Title: NP_001384068.1 (V-type proton ATPase subunit E 1), Gallus gallus

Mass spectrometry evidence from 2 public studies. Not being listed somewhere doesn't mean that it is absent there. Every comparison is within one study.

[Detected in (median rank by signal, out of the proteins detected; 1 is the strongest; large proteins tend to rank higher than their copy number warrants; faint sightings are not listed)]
• DF-1 cells [rank 760 of 2800 (1 study)]
• DF-1 cells (Gallus gallus with Infectious bursal disease virus) [rank 1000 of 2900 (1 study)]
• upper beak epithelium [rank 920 of 1500 (1 study)]
• egg tooth [rank 940 of 1400 (1 study)]